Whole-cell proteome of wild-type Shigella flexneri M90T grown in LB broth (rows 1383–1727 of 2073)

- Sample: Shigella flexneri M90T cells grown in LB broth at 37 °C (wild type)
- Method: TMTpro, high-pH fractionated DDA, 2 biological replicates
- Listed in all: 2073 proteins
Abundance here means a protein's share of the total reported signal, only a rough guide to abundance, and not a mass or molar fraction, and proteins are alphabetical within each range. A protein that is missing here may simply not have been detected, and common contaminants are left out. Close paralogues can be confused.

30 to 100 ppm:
gene name	name
amiB	N-acetylmuramoyl-L-alanine amidase AmiB
anmK	anhydro-N-acetylmuramic acid kinase
argE	acetylornithine deacetylase
aroD	type I 3-dehydroquinate dehydratase
arsR	arsenical resistance operon transcriptionalregulator ArsR
bacA	undecaprenyl-diphosphate phosphatase
bamE	outer membrane protein assembly factor BamE
bioD	ATP-dependent dethiobiotin synthetase BioD
cmoB	tRNA 5-methoxyuridine(34)/uridine 5-oxyaceticacid(34) synthase CmoB
cmoM	tRNA uridine 5-oxyacetic acid(34)methyltransferase CmoM
coaBC	bifunctional phosphopantothenoylcysteine
cobB	NAD-dependent protein deacylase
cobO	cob(I)yrinic acid a,c-diamideadenosyltransferase
copA	copper-exporting P-type ATPase CopA
cydC	cysteine/glutathione ABC transporter ATP-binding
dedD	cell division protein DedD
EKN05_000435	TIGR00645 family protein
EKN05_000540	protein GlcG
EKN05_002330	XRE family transcriptional regulator
EKN05_002475	SecY-interacting protein
EKN05_002665	holo-ACP synthase
EKN05_003020	hypothetical protein
EKN05_003450	sulfate ABC transporter permease
EKN05_004055	5'-deoxynucleotidase
EKN05_004515	cytochrome c-type biogenesis protein CcmH
EKN05_005910	DNA cytosine methyltransferase
EKN05_006905	methylated-DNA--[protein]-cysteineS-methyltransferase
EKN05_007670	hypothetical protein
EKN05_008665	fructosamine kinase family protein
EKN05_009880	ferritin-like domain-containing protein
EKN05_010010	YchJ family protein
EKN05_010455	Virulence sensor protein PhoQ
EKN05_011110	molecular chaperone
EKN05_012030	MacA family efflux pump subunit
EKN05_012040	ATP-dependent endonuclease
EKN05_012090	NAD(P)-dependent oxidoreductase
EKN05_012755	epoxyqueuosine reductase QueH
EKN05_012935	DNA-binding protein
EKN05_013245	esterase
EKN05_013925	aromatic amino acid transporter AroP
EKN05_014795	AroM family protein
EKN05_015030	hypothetical protein
EKN05_015265	LexA family transcriptional regulator
EKN05_015595	hypothetical protein
EKN05_015700	endonuclease/exonuclease/phosphatase familyprotein
EKN05_016965	4-hydroxyphenylacetate degradation bifunctional
EKN05_017055	restriction endonuclease subunit S
EKN05_017570	gamma-glutamylcyclotransferase
EKN05_017890	fructuronate reductase
EKN05_018050	4-hydroxybenzoate octaprenyltransferase
EKN05_018570	deoxyribonuclease V
EKN05_019400	UDP-glucose--(galactosyl) LPSalpha1,2-glucosyltransferase
EKN05_019435	3-deoxy-D-manno-octulosonic acid transferase
EKN05_020425	amino acid permease
EKN05_020570	thioesterase family protein
EKN05_020755	serine/threonine protein kinase
EKN05_020850	hypothetical protein
EKN05_020925	GNAT family N-acetyltransferase
EKN05_020980	sulfurtransferase FdhD
EKN05_021080	cation-efflux pump FieF
EKN05_021105	DUF1454 family protein
EKN05_021165	sugar kinase
EKN05_021175	dicarboxylate/amino acid:cation symporter
EKN05_021450	arsenate reductase
EKN05_021620	type II toxin-antitoxin system HicB familyantitoxin
EKN05_021695	DUF2500 domain-containing protein
EKN05_021730	branched-chain amino acid ABC transportersubstrate-binding protein
EKN05_022020	GMP/IMP nucleotidase
EKN05_022235	OsmC family protein
EKN05_022280	protein SlyX
EKN05_022830	N-acetylmannosamine kinase
EKN05_023740	DUF1778 domain-containing protein
envC	murein hydrolase activator EnvC
evgA	acid-sensing system DNA-binding responseregulator EvgA
fabR	HTH-type transcriptional repressor FabR
fepA	siderophore enterobactin receptor FepA
fetA	iron ABC transporter ATP-binding protein FetA
fkpB	FKBP-type peptidyl-prolyl cis-trans isomerase
fucO	lactaldehyde reductase
fxsA	membrane protein FxsA
galR	HTH-type transcriptional regulator GalR
gcvA	transcriptional regulator GcvA
glnQ	glutamine ABC transporter ATP-binding proteinGlnQ
gloC	hydroxyacylglutathione hydrolase GloC
gppA	guanosine-5'-triphosphate,3'-diphosphatediphosphatase
hemA	glutamyl-tRNA reductase
hflD	lysogenization regulator HflD
holA	DNA polymerase III subunit delta
hpaE	5-carboxymethyl-2-hydroxymuconate semialdehydedehydrogenase
hslR	ribosome-associated heat shock protein Hsp15
hypD	hydrogenase formation protein HypD
kdpE	two-component system response regulator KdpE
ldcC	lysine decarboxylase LdcC
lolD	lipoprotein-releasing ABC transporter ATP-bindingprotein LolD
menA	1,4-dihydroxy-2-naphthoate polyprenyltransferase
menF	isochorismate synthase MenF
menI	1,4-dihydroxy-2-naphthoyl-CoA hydrolase
metN	methionine ABC transporter ATP-binding proteinMetN
mlc	DNA-binding transcriptional repressor Mlc
moaE	molybdopterin synthase catalytic subunit MoaE
mraY	phospho-N-acetylmuramoyl-pentapeptide-transferase
mraZ	transcriptional regulator MraZ
mrdB	peptidoglycan glycosyltransferase MrdB
mutM	bifunctional DNA-formamidopyrimidine
narI	respiratory nitrate reductase subunit gamma
narX	nitrate/nitrite two-component system sensorhistidine kinase NarX
nrfC	cytochrome c nitrite reductase Fe-S protein
nuoA	NADH-quinone oxidoreductase subunit NuoA
nuoK	NADH-quinone oxidoreductase subunit NuoK
nuoL	NADH-quinone oxidoreductase subunit L
oppD	murein tripeptide/oligopeptide ABC transporterATP binding protein OppD
ospD3	type III secretion system effector OspD3
otsB	trehalose-phosphatase
pabC	aminodeoxychorismate lyase
panE	2-dehydropantoate 2-reductase
pncC	nicotinamide-nucleotide amidase
potB	spermidine/putrescine ABC transporter permeasePotB
ppnP	pyrimidine/purine nucleoside phosphorylase
pspF	phage shock protein operon transcriptionalactivator
queC	7-cyano-7-deazaguanine synthase QueC
rapZ	RNase adapter RapZ
recB	exodeoxyribonuclease V subunit beta
rimK	30S ribosomal protein S6--L-glutamate ligase
rof	Rho-binding antiterminator
rpmG	50S ribosomal protein L33
rpoH	RNA polymerase sigma factor RpoH
sbcD	exonuclease subunit SbcD
secE	preprotein translocase subunit SecE
sfsA	DNA/RNA nuclease SfsA
sgrR	HTH-type transcriptional regulator SgrR
tatB	Sec-independent protein translocase subunit TatB
tehB	tellurite resistance methyltransferase TehB
thiB	thiamine ABC transporter substrate bindingsubunit
treB	PTS trehalose transporter subunit IIBC
trpB	tryptophan synthase subunit beta
uxuR	Uxu operon transcriptional regulator
wecA	UDP-N-acetylglucosamine--undecaprenyl-phosphateN-acetylglucosaminephosphotransferase
wzzE	ECA polysaccharide chain length modulationprotein
yghU	glutathione-dependent disulfide-bondoxidoreductase
yigB	5-amino-6-(5-phospho-D-ribitylamino)uracilphosphatase YigB

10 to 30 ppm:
gene name	protein
argB	acetylglutamate kinase
artP	arginine ABC transporter ATP-binding proteinArtP
birA	bifunctional biotin--[acetyl-CoA-carboxylase]
blaEC	BlaEC family class C beta-lactamase
bsmA	biofilm peroxide resistance protein BsmA
btuB	TonB-dependent vitamin B12 receptor BtuB
btuD	vitamin B12 ABC transporter ATP-binding proteinBtuD
cedA	cell division activator CedA
clcA	H(+)/Cl(-) exchange transporter ClcA
cpdA	3',5'-cyclic-AMP phosphodiesterase
csdE	cysteine desulfurase sulfur acceptor subunitCsdE
csrD	RNase E specificity factor CsrD
cueR	HTH-type transcriptional regulator CueR
cysA	sulfate/thiosulfate ABC transporter ATP-bindingprotein CysA
dcuR	two-component system response regulator DcuR
dinD	DNA damage-inducible protein D
dnaC	DNA replication protein DnaC
dppD	dipeptide ABC transporter ATP-binding protein
dsbB	disulfide bond formation protein DsbB
dsdA	D-serine ammonia-lyase
ebgR	transcriptional regulator EbgR
EKN05_000030	altronate dehydratase
EKN05_000080	NADPH-dependent 2,4-dienoyl-CoA reductase
EKN05_000300	ADP-ribose diphosphatase
EKN05_000305	DUF1249 family protein
EKN05_000655	YggU family protein
EKN05_000910	5-formyltetrahydrofolate cyclo-ligase
EKN05_001240	amino-acid N-acetyltransferase
EKN05_001565	DUF2002 family protein
EKN05_002165	major capsid protein
EKN05_002765	MurR/RpiR family transcriptional regulator
EKN05_003205	neutral zinc metallopeptidase
EKN05_003215	esterase
EKN05_003400	acetyltransferase YpeA
EKN05_004590	ABC transporter substrate-binding protein
EKN05_004610	GTP-binding protein
EKN05_004700	LysR family transcriptional regulator
EKN05_004715	S-formylglutathione hydrolase YeiG
EKN05_004755	NAD(P)-dependent oxidoreductase
EKN05_004815	D-alanyl-D-alanine endopeptidase
EKN05_005085	GntR family transcriptional regulator
EKN05_007005	YnbE family lipoprotein
EKN05_007410	glycoside hydrolase family 10 protein
EKN05_007745	ribonuclease T
EKN05_007785	HlyD family secretion protein
EKN05_007945	TetR/AcrR family transcriptional regulator
EKN05_008055	serine protease
EKN05_008315	DUF1161 domain-containing protein
EKN05_008355	GntR family transcriptional regulator
EKN05_009500	L-Ala-D/L-Glu epimerase
EKN05_009625	4-aminobutyrate transaminase
EKN05_009895	UPF0259 family protein
EKN05_009940	DUF440 family protein
EKN05_010075	gamma-glutamylcyclotransferase
EKN05_010220	methyltransferase domain-containing protein
EKN05_010225	ModD protein
EKN05_010325	fumarylacetoacetate hydrolase family protein
EKN05_010395	glycine zipper family protein
EKN05_011050	O-acetyl-ADP-ribose deacetylase
EKN05_011565	ribosome modulation factor
EKN05_011765	hypothetical protein
EKN05_011775	protein YcaR
EKN05_012095	N-acetylmuramoyl-L-alanine amidase
EKN05_012100	heavy metal-binding domain-containing protein
EKN05_012155	arginine ABC transporter substrate-bindingprotein
EKN05_012305	EAL domain-containing protein
EKN05_012365	Cof-type HAD-IIB family hydrolase
EKN05_012520	ABC transporter ATP-binding protein
EKN05_013240	LexA regulated protein
EKN05_013685	nucleoside diphosphate kinase regulator
EKN05_014385	maltose O-acetyltransferase
EKN05_014445	SmdA family multidrug ABC transporter
EKN05_014450	Lrp/AsnC family transcriptional regulator
EKN05_014470	YbgC/FadM family acyl-CoA thioesterase
EKN05_016100	hypoxanthine phosphoribosyltransferase
EKN05_017545	DUF1107 domain-containing protein
EKN05_017700	YhcH/YjgK/YiaL family protein
EKN05_018045	chorismate--pyruvate lyase
EKN05_018965	DUF406 domain-containing protein
EKN05_019805	putative transporter
EKN05_019865	sugar-phosphatase
EKN05_020400	dTDP-4-amino-4,6-dideoxy-D-glucose transaminase
EKN05_020620	dienelactone hydrolase family protein
EKN05_020750	DUF1040 family protein
EKN05_021360	HTH-type transcriptional regulator
EKN05_022210	putative adenosine monophosphate-proteintransferase Fic
EKN05_022220	aspartate aminotransferase family protein
EKN05_022615	amino acid ABC transporter substrate-bindingprotein
EKN05_023135	SCP2 domain-containing protein
EKN05_023350	hypothetical protein
EKN05_024005	ShET2/EspL2 family type III secretion systemeffector toxin
EKN05_024195	ANR family transcriptional regulator
EKN05_024630	EscU/YscU/HrcU family type III secretion systemexport apparatus switch protein
entF	enterobactin non-ribosomal peptide synthetaseEntF
epmA	elongation factor P--(R)-beta-lysine ligase
epmB	EF-P beta-lysylation protein EpmB
fadD	long-chain-fatty-acid--CoA ligase FadD
fepB	Fe2+-enterobactin ABC transportersubstrate-binding protein
fetB	iron export ABC transporter permease subunitFetB
flhA	formate hydrogenlyase transcriptional activatorFlhA
ftsL	cell division protein FtsL
fucR	L-fucose operon activator
glrR	two-component system response regulator GlrR
gsiB	glutathione ABC transporter substrate-bindingprotein GsiB
gstA	glutathione transferase GstA
hemF	oxygen-dependent coproporphyrinogen oxidase
hemW	radical SAM family heme chaperone HemW
hisH	imidazole glycerol phosphate synthase subunitHisH
hrpB	ATP-dependent helicase HrpB
hypB	hydrogenase nickel incorporation protein HypB
iaaA	beta-aspartyl-peptidase
iclR	glyoxylate bypass operon transcriptionalrepressor IclR
ilvI	acetolactate synthase 3 large subunit
ilvN	acetolactate synthase 1 small subunit
ilvY	HTH-type transcriptional activator IlvY
lapB	lipopolysaccharide assembly protein LapB
ldtA	L,D-transpeptidase
leuC	3-isopropylmalate dehydratase large subunit
lhgO	L-2-hydroxyglutarate oxidase
livk	high-affinity branched-chain amino acid ABCtransporter substrate-binding protein LivK
lpxB	lipid-A-disaccharide synthase
lpxL	LpxL/LpxP family Kdo(2)-lipid IV(A)
lrhA	transcriptional regulator LrhA
matP	macrodomain Ter protein MatP
mazG	nucleoside triphosphate pyrophosphohydrolase
mepM	murein DD-endopeptidase MepM
metH	methionine synthase
mltB	murein transglycosylase B
mltC	membrane-bound lytic murein transglycosylaseMltC
moaA	GTP 3',8-cyclase MoaA
moaD	molybdopterin synthase sulfur carrier subunit
mobA	molybdenum cofactor guanylyltransferase MobA
modF	molybdate ABC transporter ATP-binding proteinModF
moeA	molybdopterin molybdotransferase MoeA
moeB	molybdopterin-synthase adenylyltransferase MoeB
msrB	peptide-methionine (R)-S-oxide reductase
mutT	8-oxo-dGTP diphosphatase MutT
nhaB	Na(+)/H(+) antiporter NhaB
norR	nitric oxide reductase transcriptional regulatorNorR
nsrR	HTH-type transcriptional repressor NsrR
ntrB	nitrogen regulation protein NR(II)
nudE	ADP compounds hydrolase NudE
nuoN	NADH-quinone oxidoreductase subunit NuoN
pat	protein lysine acetyltransferase
pbpC	penicillin-binding protein 1C
phoB	transcriptional regulator PhoB
phoE	phosphoporin PhoE
plaP	putrescine/proton symporter PlaP
pldA	phospholipase A
polB	DNA polymerase II
potC	spermidine/putrescine ABC transporter permeasePotC
potF	spermidine/putrescine ABC transportersubstrate-binding protein PotF
priC	primosomal replication protein N''
psiF	phosphate starvation-inducible protein PsiF
purM	phosphoribosylformylglycinamidine cyclo-ligase
puuC	aldehyde dehydrogenase PuuC
qseB	two-component system response regulator QseB
qseC	two-component system sensor histidine kinaseQseC
qseG	two-component system QseEF-associated lipoproteinQseG
rbbA	ribosome-associated ATPase
rbn	ribonuclease BN
rcnR	Ni(II)/Co(II)-binding transcriptional repressorRcnR
recC	exodeoxyribonuclease V subunit gamma
recF	DNA replication/repair protein RecF
recQ	ATP-dependent DNA helicase RecQ
recR	recombination protein RecR
rfaL	O-antigen ligase RfaL
rffT	TDP-N-acetylfucosamine:lipid IIN-acetylfucosaminyltransferase
rlmA	23S rRNA (guanine(745)-N(1))-methyltransferase
rlmC	23S rRNA (uracil(747)-C(5))-methyltransferaseRlmC
rlmF	23S rRNA (adenine(1618)-N(6))-methyltransferaseRlmF
ruvA	Holliday junction branch migration protein RuvA
sapF	peptide ABC transporter ATP-binding protein SapF
smrA	DNA endonuclease SmrA
spaM	surface presentation of antigens protein SpaM
srlR	glucitol operon DNA-binding transcriptionalrepressor SrlR
sseB	enhanced serine sensitivity protein SseB
sstT	serine/threonine transporter SstT
sufA	Fe-S cluster assembly scaffold SufA
sufE	cysteine desulfuration protein SufE
tadA	tRNA adenosine(34) deaminase TadA
tatE	twin-arginine translocase subunit TatE
trxC	thioredoxin TrxC
tyrA	bifunctional chorismate mutase/prephenatedehydrogenase
uhpA	transcriptional regulator UhpA
viaA	ATPase RavA stimulator ViaA
xni	flap endonuclease Xni
ybgC	acyl-CoA thioesterase YbgC
ybiI	C4-type zinc finger protein YbiI
yccS	TIGR01666 family membrane protein
yeaY	Slp family lipoprotein YeaY
yedE	selenium metabolism membrane protein YedE/FdhT
yegS	lipid kinase YegS
yfcC	putative basic amino acid antiporter YfcC
yfcD	NUDIX hydrolase YfcD
yfcG	GSH-dependent disulfide bond oxidoreductase
ygfB	UPF0149 family protein YgfB
yggT	osmotic shock tolerance protein YggT
yhbY	ribosome assembly RNA-binding protein YhbY
yhjD	inner membrane protein YhjD
yiaJ	IclR family transcriptional regulator YiaJ
yojI	microcin J25 efflux ABC transporter YojI
yvcK	uridine diphosphate-N-acetylglucosamine-bindingprotein YvcK
zntB	zinc transporter ZntB
znuC	zinc ABC transporter ATP-binding protein ZnuC